Title: Homo sapiens SOBP Sine oculis-binding protein homolog

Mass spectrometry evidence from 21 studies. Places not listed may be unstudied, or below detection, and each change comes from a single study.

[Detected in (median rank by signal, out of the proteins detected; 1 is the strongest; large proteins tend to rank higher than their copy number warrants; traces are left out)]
- hCMEC/D3 cells	#460 of 3200 (1 study)
- A375 cells	#3600 of 9000 (1 study)
- iPSC-derived neural cells	#4300 of 8300 (1 study)
- PANC-1 cells	#4600 of 8600 (1 study)
- SH-SY5Y cells	#4800 of 8700 (1 study)
- articular chondrocytes	#5000 of 7200 (1 study)

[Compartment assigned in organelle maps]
- nucleus	NCI-H727 cells, iNeurons

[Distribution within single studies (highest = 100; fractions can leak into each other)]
- HCC2157 cells 100, HCC1599 cells 65, SUM185PE cells 49, BT-549 cells 39, down to MDA-MB-231 cells 24
- ALL-SIL cells 100, TALL-104 cells 96, NALM-16 cells 77, MOLT-16 cells 71, down to Kasumi-10 cells 7

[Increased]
- cortical organoids (IDMA medium) vs undifferentiated iPSCs — 10-week cortical organoids differentiated from human induced pluripotent stem cells vs human induced pluripotent stem cells (UCLiOO017-A-1 line) — quantified only in IDMA organoid (n=3)
- 14 days of differentiation (PBS) vs undifferentiated — human neural stem cells differentiated in culture for 14 days vs human neural stem cells in culture — quantified only in PBS (n=3)
- Ngn2-induced neurons (18 days) vs hiPSCs — human hiPSC-derived Ngn2-induced neurons vs human hiPSCs — 9.5× (n=2)
- large cell neuroendocrine carcinoma vs adenocarcinoma — early-stage non-small cell lung cancer tumours — 2.7× (n=10)

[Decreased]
- miR-34a vs negative control siRNA — human HEK293T cells — 1.3× (n=5)
- MG132 vs DMSO in complete medium — human HEK293T cells — 1.8× (n=4)

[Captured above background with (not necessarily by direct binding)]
- EYA4-APEX vs cytosolic APEX — APEX proximity-labelling streptavidin pull-downs from human HEK293 cells expressing mu-opioid receptor — 6.1× (n=3)
- BioID-Myc-EYA4 pull-down vs BioID-Myc alone — streptavidin pull-downs of biotinylated proteins from human HEK293T cells expressing BioID-Myc constructs — quantified only in BioID-EYA4 (n=4)

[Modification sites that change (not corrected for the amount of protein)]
- K756 acetylation (A7XYQ1): MS-275 (3 µM, 24 h) vs untreated — human HAP1 cells — 1.4× higher (n=3)
- S597 phosphorylation (A7XYQ1): 10% serum (10 min) vs untreated — human cardiac myocytes (HCM) in culture — 1.7× lower (n=4)
- S629 phosphorylation (A7XYQ1): 8 days vs 0 min of differentiation — human pluripotent stem cells differentiating into cerebral organoids — 1.5× higher (n=4)